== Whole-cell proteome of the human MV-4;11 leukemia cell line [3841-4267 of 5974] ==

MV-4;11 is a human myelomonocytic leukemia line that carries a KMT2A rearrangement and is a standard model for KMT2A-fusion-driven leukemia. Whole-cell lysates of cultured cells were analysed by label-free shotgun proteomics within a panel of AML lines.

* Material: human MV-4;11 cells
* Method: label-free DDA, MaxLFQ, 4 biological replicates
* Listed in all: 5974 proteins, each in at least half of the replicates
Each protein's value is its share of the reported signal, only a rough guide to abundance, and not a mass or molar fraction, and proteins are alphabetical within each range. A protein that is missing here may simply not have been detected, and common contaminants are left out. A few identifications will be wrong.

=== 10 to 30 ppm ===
gene	protein_name
AAGAB	Alpha- and gamma-adaptin-binding protein p34
ABCC4	ATP-binding cassette sub-family C member 4
ABHD16A	Phosphatidylserine lipase ABHD16A
ABHD17B	Alpha/beta hydrolase domain-containing protein 17B
ABT1	Activator of basal transcription 1
ACBD5	Acyl-CoA-binding domain-containing protein 5
ACBD6	Acyl-CoA-binding domain-containing protein 6
ACOT8	Acyl-coenzyme A thioesterase 8
ACOX3	Peroxisomal acyl-coenzyme A oxidase 3
ACP3	Prostatic acid phosphatase
ADAM17	Disintegrin and metalloproteinase domain-containing protein 17
ADD3	Gamma-adducin
AFTPH	Aftiphilin
AGAP2	Arf-GAP with GTPase, ANK repeat and PH domain-containing protein 2
AGPAT3	1-acyl-sn-glycerol-3-phosphate acyltransferase gamma
AGTRAP	Type-1 angiotensin II receptor-associated protein
AKAP11	A-kinase anchor protein 11
AKT2	RAC-beta serine/threonine-protein kinase
ALCAM	CD166 antigen
ALDH1L2	Mitochondrial 10-formyltetrahydrofolate dehydrogenase
ANKMY2	Ankyrin repeat and MYND domain-containing protein 2
ANKRD13A	Ankyrin repeat domain-containing protein 13A
ANLN	Anillin
AP1G2	AP-1 complex subunit gamma-like 2
APLP2	Amyloid beta precursor like protein 2
APP	Amyloid-beta precursor protein
APTX	Aprataxin
ASAP1	Arf-GAP with SH3 domain, ANK repeat and PH domain-containing protein 1
ATAD2B	ATPase family AAA domain-containing protein 2B
ATG4B	Cysteine protease ATG4B
ATP1A3	Sodium/potassium-transporting ATPase subunit alpha-3
ATP6AP2	Renin receptor
ATP6V0A1	V-type proton ATPase 116 kDa subunit a 1
ATXN3	Ataxin-3
AURKB	Aurora kinase B
BAZ2B	Bromodomain adjacent to zinc finger domain protein 2B
BBC3	Bcl-2-binding component 3, isoforms 1/2
BCAP29	B-cell receptor-associated protein 29
BCKDHB	2-oxoisovalerate dehydrogenase subunit beta, mitochondrial
BCR	Breakpoint cluster region protein
BLOC1S3	Biogenesis of lysosome-related organelles complex 1 subunit 3
BLOC1S5	Biogenesis of lysosome-related organelles complex 1 subunit 5
BLTP3A	Bridge-like lipid transfer protein family member 3A
BRAP	BRCA1-associated protein
BRD1	Bromodomain-containing protein 1
BRD7	Bromodomain-containing protein 7
BUD13	BUD13 homolog
BUD23	18S rRNA (guanine-N(7))-methyltransferase
C11orf68	UPF0696 protein C11orf68
CAMSAP1	Calmodulin-regulated spectrin-associated protein 1
CARD19	Caspase recruitment domain-containing protein 19
CBLL1	E3 ubiquitin-protein ligase Hakai
CBR3	Carbonyl reductase [NADPH] 3
CCDC91	Coiled-coil domain-containing protein 91
CCM2	Cerebral cavernous malformations 2 protein
CCNA2	Cyclin-A2
CCNL1	Cyclin-L1
CD37	Leukocyte antigen CD37
CD99L2	CD99 antigen-like protein 2
CDC34	Ubiquitin-conjugating enzyme E2 R1
CDK7	Cyclin-dependent kinase 7
CDK8	Cyclin-dependent kinase 8
CEP131	Centrosomal protein of 131 kDa
CEP250	Centrosome-associated protein CEP250
CEP41	Centrosomal protein of 41 kDa
CEP85	Centrosomal protein of 85 kDa
CEPT1	Choline/ethanolaminephosphotransferase 1
CERS6	Ceramide synthase 6
CETN2	Centrin-2
CGREF1	Cell growth regulator with EF hand domain protein 1
CHD7	Chromodomain-helicase-DNA-binding protein 7
CHI3L1	Chitinase-3-like protein 1
CHUK	Inhibitor of nuclear factor kappa-B kinase subunit alpha
CKS2	Cyclin-dependent kinases regulatory subunit 2
CLK3	Dual specificity protein kinase CLK3
CLP1	Polyribonucleotide 5'-hydroxyl-kinase Clp1
CMC1	COX assembly mitochondrial protein homolog
CNOT4	CCR4-NOT transcription complex subunit 4
CNOT7	CCR4-NOT transcription complex subunit 7
COG1	Conserved oligomeric Golgi complex subunit 1
COG4	Conserved oligomeric Golgi complex subunit 4
COG6	Conserved oligomeric Golgi complex subunit 6
COMMD8	COMM domain-containing protein 8
COQ7	NADPH-dependent 3-demethoxyubiquinone 3-hydroxylase, mitochondrial
COX6A1	Cytochrome c oxidase subunit 6A1, mitochondrial
CPQ	Carboxypeptidase Q
CRAT	Carnitine O-acetyltransferase
CTPS2	CTP synthase 2
CUSTOS	Protein CUSTOS
CYB5R4	Cytochrome b5 reductase 4
DAXX	Death domain-associated protein 6
DCP1A	mRNA-decapping enzyme 1A
DCP1B	mRNA-decapping enzyme 1B
DDHD2	Triacylglycerol hydrolase DDHD2
DEGS1	Sphingolipid delta(4)-desaturase DES1
DGAT1	Diacylglycerol O-acyltransferase 1
DGKA	Diacylglycerol kinase alpha
DHX33	ATP-dependent RNA helicase DHX33
DIPK2A	Divergent protein kinase domain 2A
DLGAP4	Disks large-associated protein 4
DMAC1	Distal membrane-arm assembly complex protein 1
DNAAF10	Dynein axonemal assembly factor 10
DPAGT1	UDP-N-acetylglucosamine--dolichyl-phosphate N-acetylglucosaminephosphotransferase
DYNLT1	Dynein light chain Tctex-type 1
DYRK1A	Dual specificity tyrosine-phosphorylation-regulated kinase 1A
EARS2	Nondiscriminating glutamyl-tRNA synthetase EARS2, mitochondrial
ECE2	Endothelin-converting enzyme 2
EHD4	EH domain-containing protein 4
EI24	Etoposide-induced protein 2.4 homolog
EIF2AK4	eIF-2-alpha kinase GCN2
EIF4E2	Eukaryotic translation initiation factor 4E type 2
ELMOD2	ELMO domain-containing protein 2
EMC3	ER membrane protein complex subunit 3
EP300	Histone acetyltransferase p300
ERC1	ELKS/Rab6-interacting/CAST family member 1
ERCC3	General transcription and DNA repair factor IIH helicase/translocase subunit XPB
ERCC4	DNA repair endonuclease XPF
ERGIC1	Endoplasmic reticulum-Golgi intermediate compartment protein 1
ERGIC2	Endoplasmic reticulum-Golgi intermediate compartment protein 2
ERLEC1	Endoplasmic reticulum lectin 1
EXOSC1	Exosome complex component CSL4
FAM3C	Protein FAM3C
FASTKD1	FAST kinase domain-containing protein 1, mitochondrial
FASTKD2	FAST kinase domain-containing protein 2, mitochondrial
FBXO30	F-box only protein 30
FBXW9	F-box/WD repeat-containing protein 9
FGFR1OP2	FGFR1 oncogene partner 2
FNBP4	Formin-binding protein 4
FNDC3B	Fibronectin type III domain-containing protein 3B
FOSL2	Fos-related antigen 2
FOXK2	Forkhead box protein K2
FUNDC2	FUN14 domain-containing protein 2
GALC	Galactocerebrosidase
GALNS	N-acetylgalactosamine-6-sulfatase
GALNT7	N-acetylgalactosaminyltransferase 7
GALT	Galactose-1-phosphate uridylyltransferase
GCC2	GRIP and coiled-coil domain-containing protein 2
GDAP1	Ganglioside-induced differentiation-associated protein 1
GHITM	Growth hormone-inducible transmembrane protein
GIPC1	PDZ domain-containing protein GIPC1
GLE1	mRNA export factor GLE1
GNG10/DNAJC25	Guanine nucleotide-binding protein G(I)/G(S)/G(O) subunit gamma-10
GOLGA4	Golgin subfamily A member 4
GON7	EKC/KEOPS complex subunit GON7
GPALPP1	GPALPP motifs-containing protein 1
GPATCH11	G patch domain-containing protein 11
GPATCH8	G patch domain-containing protein 8
GPN1	GPN-loop GTPase 1
GSE1	Genetic suppressor element 1
GSK3A	Glycogen synthase kinase-3 alpha
GTPBP6	Putative GTP-binding protein 6
HAUS1	HAUS augmin-like complex subunit 1
HAUS4	HAUS augmin-like complex subunit 4
HDAC3	Histone deacetylase 3
HERC1	Probable E3 ubiquitin-protein ligase HERC1
HLTF	Helicase-like transcription factor
HMG20B	SWI/SNF-related matrix-associated actin-dependent regulator of chromatin subfamily E member 1-related
HOXA10	Homeobox protein Hox-A10
HPS6	BLOC-2 complex member HPS6
HS2ST1	Heparan sulfate 2-O-sulfotransferase 1
HSD17B8	(3R)-3-hydroxyacyl-CoA dehydrogenase
HSPA13	Heat shock 70 kDa protein 13
HSPA2	Heat shock-related 70 kDa protein 2
IAH1	Isoamyl acetate-hydrolyzing esterase 1 homolog
ICAM3	Intercellular adhesion molecule 3
IFITM3	Interferon-induced transmembrane protein 3
IL17RA	Interleukin-17 receptor A
INCENP	Inner centromere protein
INTS10	Integrator complex subunit 10
INTS11	Integrator complex subunit 11
INTS12	Integrator complex subunit 12
ITCH	E3 ubiquitin-protein ligase Itchy homolog
ITPR3	Inositol 1,4,5-trisphosphate-gated calcium channel ITPR3
JMJD1C	Probable JmjC domain-containing histone demethylation protein 2C
KATNA1	Katanin p60 ATPase-containing subunit A1
KDM3A	Lysine-specific demethylase 3A
KDM4A	Lysine-specific demethylase 4A
KDM5C	Lysine-specific demethylase 5C
KDSR	3-ketodihydrosphingosine reductase
KIAA2013	Uncharacterized protein KIAA2013
KIF13B	Kinesin-like protein KIF13B
KIF20B	Kinesin-like protein KIF20B
KIF21A	Kinesin-like protein KIF21A
KLHL6	Kelch-like protein 6
L2HGDH	L-2-hydroxyglutarate dehydrogenase, mitochondrial
LAMP5	Lysosome-associated membrane glycoprotein 5
LAMTOR2	Ragulator complex protein LAMTOR2
LARP4	La-related protein 4
LPP	Lipoma-preferred partner
LRIF1	Ligand-dependent nuclear receptor-interacting factor 1
MANBA	Beta-mannosidase
MAP2K7	Dual specificity mitogen-activated protein kinase kinase 7
MED17	Mediator of RNA polymerase II transcription subunit 17
MED18	Mediator of RNA polymerase II transcription subunit 18
MED24	Mediator of RNA polymerase II transcription subunit 24
MED25	Mediator of RNA polymerase II transcription subunit 25
MED4	Mediator of RNA polymerase II transcription subunit 4
MED8	Mediator of RNA polymerase II transcription subunit 8
MELTF	Melanotransferrin
MFF	Mitochondrial fission factor
MFN2	Mitofusin-2
MGAT1	Alpha-1,3-mannosyl-glycoprotein 2-beta-N-acetylglucosaminyltransferase
MGRN1	E3 ubiquitin-protein ligase MGRN1
MICU1	Calcium uptake protein 1, mitochondrial
MIEN1	Migration and invasion enhancer 1
MIER1	Mesoderm induction early response protein 1
MIF4GD	MIF4G domain-containing protein
MIOS	GATOR2 complex protein MIOS
MKKS	Alternative protein MKKS
MKLN1	Muskelin
MKRN2	E3 ubiquitin-protein ligase makorin-2
MMP14	Matrix metalloproteinase-14
MMTAG2	Multiple myeloma tumor-associated protein 2
MNAT1	CDK-activating kinase assembly factor MAT1
MPV17	Mitochondrial inner membrane protein Mpv17
MRM1	rRNA methyltransferase 1, mitochondrial
MRPL54	Large ribosomal subunit protein mL54
MRPS12	Small ribosomal subunit protein uS12m
MRPS28	Small ribosomal subunit protein bS1m
MT-ATP6	ATP synthase F(0) complex subunit a
MT-CYB	Cytochrome b
MTCH1	Mitochondrial carrier homolog 1
MTIF2	Translation initiation factor IF-2, mitochondrial
MTO1	5-taurinomethyluridine-[tRNA] synthase subunit MTO1, mitochondrial
MYD88	Myeloid differentiation primary response protein MyD88
MYO1E	Unconventional myosin-Ie
NAA16	N-alpha-acetyltransferase 16, NatA auxiliary subunit
NADSYN1	Glutamine-dependent NAD(+) synthetase
NAXD	ATP-dependent (S)-NAD(P)H-hydrate dehydratase
NDUFA11	NADH dehydrogenase [ubiquinone] 1 alpha subcomplex subunit 11
NECTIN2	Nectin-2
NFU1	NFU1 iron-sulfur cluster scaffold homolog, mitochondrial
NOTCH1	Neurogenic locus notch homolog protein 1
NRBF2	Nuclear receptor-binding factor 2
NSMCE2	E3 SUMO-protein ligase NSE2
NSRP1	Nuclear speckle splicing regulatory protein 1
NT5C3A	Cytosolic 5'-nucleotidase 3A
NUB1	NEDD8 ultimate buster 1
NUDT15	Nucleotide triphosphate diphosphatase NUDT15
NUDT16	U8 snoRNA-decapping enzyme
NUDT16L1	Tudor-interacting repair regulator protein
NUDT4	Diphosphoinositol polyphosphate phosphohydrolase 2
NUDT9	ADP-ribose pyrophosphatase, mitochondrial
OPTN	Optineurin
ORC5	Origin recognition complex subunit 5
OSBPL9	Oxysterol-binding protein-related protein 9
PAG1	Phosphoprotein associated with glycosphingolipid-enriched microdomains 1
PALS2	Protein PALS2
PASK	PAS domain-containing serine/threonine-protein kinase
PATL1	Protein PAT1 homolog 1
PATZ1	POZ-, AT hook-, and zinc finger-containing protein 1
PAXIP1	PAX-interacting protein 1
PBX2	Pre-B-cell leukemia transcription factor 2
PBXIP1	Pre-B-cell leukemia transcription factor-interacting protein 1
PDCD2L	Programmed cell death protein 2-like
PDK1	[Pyruvate dehydrogenase (acetyl-transferring)] kinase isozyme 1, mitochondrial
PDPK1/PDPK2P	3-phosphoinositide-dependent protein kinase 1
PDXP	Chronophin
PEX3	Peroxisomal biogenesis factor 3
PGPEP1	Pyroglutamyl-peptidase 1
PHF10	PHD finger protein 10
PHKA2	Phosphorylase b kinase regulatory subunit alpha, liver isoform
PHYH	Phytanoyl-CoA dioxygenase, peroxisomal
PI4K2A	Phosphatidylinositol 4-kinase type 2-alpha
PIAS1	E3 SUMO-protein ligase PIAS1
PIGG	GPI ethanolamine phosphate transferase 2, catalytic subunit
PIGK	GPI-anchor transamidase
PIK3C2A	Phosphatidylinositol 4-phosphate 3-kinase C2 domain-containing subunit alpha
PIP4K2C	Phosphatidylinositol 5-phosphate 4-kinase type-2 gamma
PLEKHA2	Pleckstrin homology domain-containing family A member 2
PMS2	Mismatch repair endonuclease PMS2
POLE4	DNA polymerase epsilon subunit 4
POLG2	DNA polymerase subunit gamma-2
POLR1F	DNA-directed RNA polymerase I subunit RPA43
POLR2D	DNA-directed RNA polymerase II subunit RPB4
POLR2L	DNA-directed RNA polymerases I, II, and III subunit RPABC5
POLR3B	DNA-directed RNA polymerase III subunit RPC2
POM121	Nuclear envelope pore membrane protein POM 121
POU2F1	POU domain, class 2, transcription factor 1
PPP2R5A	Serine/threonine-protein phosphatase 2A 56 kDa regulatory subunit alpha isoform
PPP2R5E	Serine/threonine-protein phosphatase 2A 56 kDa regulatory subunit epsilon isoform
PPP4R3B	Serine/threonine-protein phosphatase 4 regulatory subunit 3B
PRKAB1	5'-AMP-activated protein kinase subunit beta-1
PSEN1	Presenilin-1
PTGR2	Prostaglandin reductase 2
PTGR3	Prostaglandin reductase 3
PTP4A2	Protein tyrosine phosphatase type IVA 2
PTPRA	Receptor-type tyrosine-protein phosphatase alpha
PTPRE	Receptor-type tyrosine-protein phosphatase epsilon
PUDP	Pseudouridine-5'-phosphatase
PURA	Transcriptional activator protein Pur-alpha
QSOX2	Sulfhydryl oxidase 2
RACGAP1	Rac GTPase-activating protein 1
RALGAPB	Ral GTPase-activating protein subunit beta
RAMAC	RNA guanine-N7 methyltransferase activating subunit
RAP2C	Ras-related protein Rap-2c
RBBP9	Serine hydrolase RBBP9
RBCK1	RanBP-type and C3HC4-type zinc finger-containing protein 1
RBKS	Ribokinase
RBM7	RNA-binding protein 7
REL	Proto-oncogene c-Rel
REPIN1	DNA-binding protein REPIN1
RIOK1	Serine/threonine-protein kinase RIO1
RIOK2	Serine/threonine-protein kinase RIO2
RIOX2	Ribosomal oxygenase 2
RLIG1	RNA ligase 1
RMDN3	Regulator of microtubule dynamics protein 3
RMND5A	E3 ubiquitin-protein transferase RMND5A
RNASE3	Eosinophil cationic protein
RNF123	E3 ubiquitin-protein ligase RNF123
RNF181	E3 ubiquitin-protein ligase RNF181
ROMO1	Reactive oxygen species modulator 1
RPAP2	Putative RNA polymerase II subunit B1 CTD phosphatase RPAP2
RPL22L1	Ribosomal protein eL22-like
RPP38	Ribonuclease P protein subunit p38
RPS19BP1	Active regulator of SIRT1
RRAGA/RRAGB	Ras-related GTP-binding protein A
RSBN1	Lysine-specific demethylase 9
RSRC1	Serine/Arginine-related protein 53
RSRC2	Arginine/serine-rich coiled-coil protein 2
RUNX2	Runt-related transcription factor 2
RUNX3	Runt-related transcription factor 3
RXRA	Retinoic acid receptor RXR-alpha
RXRB	Retinoic acid receptor RXR-beta
SAMD1	Sterile alpha motif domain-containing protein 1
SAP30	Histone deacetylase complex subunit SAP30
SCAP	Sterol regulatory element-binding protein cleavage-activating protein
SCARB2	Lysosome membrane protein 2
SCFD2	Sec1 family domain-containing protein 2
SDF2	Stromal cell-derived factor 2
SENP3	Sentrin-specific protease 3
SEPHS2	Selenide, water dikinase 2
SETD1A	Histone-lysine N-methyltransferase SETD1A
SETD7	Histone-lysine N-methyltransferase SETD7
SETDB1	Histone-lysine N-methyltransferase SETDB1
SFT2D2	Vesicle transport protein SFT2B
SGPL1	Sphingosine-1-phosphate lyase 1
SHKBP1	SH3KBP1-binding protein 1
SLAIN2	SLAIN motif-containing protein 2
SLC27A4	Long-chain fatty acid transport protein 4
SLC2A5	Solute carrier family 2, facilitated glucose transporter member 5
SLC33A1	Acetyl-coenzyme A transporter 1
SLC35B2	Adenosine 3'-phospho 5'-phosphosulfate transporter 1
SLC39A11	Zinc transporter ZIP11
SLC39A14	Metal cation symporter ZIP14
SLC39A7	Zinc transporter SLC39A7
SLX9	Ribosome biogenesis protein SLX9 homolog
SMAP1	Stromal membrane-associated protein 1
SMARCD1	SWI/SNF-related matrix-associated actin-dependent regulator of chromatin subfamily D member 1
SNX8	Sorting nexin-8
SORBS3	Vinexin
SPIN1	Spindlin-1
SPRYD4	SPRY domain-containing protein 4
SRPK2	SRSF protein kinase 2
STAM2	Signal transducing adapter molecule 2
STAT5B	Signal transducer and activator of transcription 5B
STK3	Serine/threonine-protein kinase 3
STK38	Serine/threonine-protein kinase 38
STK38L	Serine/threonine-protein kinase 38-like
STX18	Syntaxin-18
STX3	Syntaxin-3
SUN1	SUN domain-containing protein 1
SYTL1	Synaptotagmin-like protein 1
SYVN1	E3 ubiquitin-protein ligase synoviolin
TAF2	Transcription initiation factor TFIID subunit 2
TAF5	Transcription initiation factor TFIID subunit 5
TBCC	Tubulin-specific chaperone C
TDP2	Tyrosyl-DNA phosphodiesterase 2
TFB2M	Dimethyladenosine transferase 2, mitochondrial
THADA	tRNA (32-2'-O)-methyltransferase regulator THADA
THG1L	Probable tRNA(His) guanylyltransferase
TIMM29	Mitochondrial import inner membrane translocase subunit Tim29
TLK2	Serine/threonine-protein kinase tousled-like 2
TMEM11	Transmembrane protein 11, mitochondrial
TMEM126A	Transmembrane protein 126A
TMEM160	Transmembrane protein 160
TMEM209	Transmembrane protein 209
TMF1	TATA element modulatory factor
TMX4	Thioredoxin-related transmembrane protein 4
TOP3A	DNA topoisomerase 3-alpha
TOR1B	Torsin-1B
TRABD	TraB domain-containing protein
TRADD	Tumor necrosis factor receptor type 1-associated DEATH domain protein
TRAPPC13	Trafficking protein particle complex subunit 13
TRAPPC4	Trafficking protein particle complex subunit 4
TRIM26	Tripartite motif-containing protein 26
TRMT11	tRNA (guanine(10)-N(2))-methyltransferase TRMT11
TRMT61B	tRNA (adenine(58)-N(1))-methyltransferase, mitochondrial
TUBGCP4	Gamma-tubulin complex component 4
TXNL4A	Thioredoxin-like protein 4A
UBE2A	Ubiquitin-conjugating enzyme E2 A
UBE2E2	Ubiquitin-conjugating enzyme E2 E2
UBE2G2	Ubiquitin-conjugating enzyme E2 G2
UBE2R2	Ubiquitin-conjugating enzyme E2 R2
UBE2T	Ubiquitin-conjugating enzyme E2 T
UBP1	Upstream-binding protein 1
UNC119B	Protein unc-119 homolog B
UNG	Uracil-DNA glycosylase
USF1	Upstream stimulatory factor 1
USP16	Ubiquitin carboxyl-terminal hydrolase 16
USP25	Ubiquitin carboxyl-terminal hydrolase 25
USP36	Ubiquitin carboxyl-terminal hydrolase 36
UVRAG	UV radiation resistance-associated gene protein
VAV2	Guanine nucleotide exchange factor VAV2
VAV3	Guanine nucleotide exchange factor VAV3
VEZF1	Vascular endothelial zinc finger 1
VMA21	Vacuolar ATPase assembly integral membrane protein VMA21
VMP1	Vacuole membrane protein 1
VPS13A	Intermembrane lipid transfer protein VPS13A
VPS53	Vacuolar protein sorting-associated protein 53 homolog
VRK3	Serine/threonine-protein kinase VRK3
WASHC3	WASH complex subunit 3
WDR4	tRNA (guanine-N(7)-)-methyltransferase non-catalytic subunit WDR4
WDR41	WD repeat-containing protein 41
WDR89	WD repeat-containing protein 89
XPNPEP3	Xaa-Pro aminopeptidase 3
YDJC	Carbohydrate deacetylase
YES1	Tyrosine-protein kinase Yes
YTHDF1	YTH domain-containing family protein 1
ZGPAT	Zinc finger CCCH-type with G patch domain-containing protein
ZKSCAN1	Zinc finger protein with KRAB and SCAN domains 1
ZNF22	Zinc finger protein 22
ZNF330	Zinc finger protein 330
ZNF384	Zinc finger protein 384
ZNF460	Zinc finger protein 460
ZNF830	Zinc finger protein 830
ZNHIT6	Box C/D snoRNA protein 1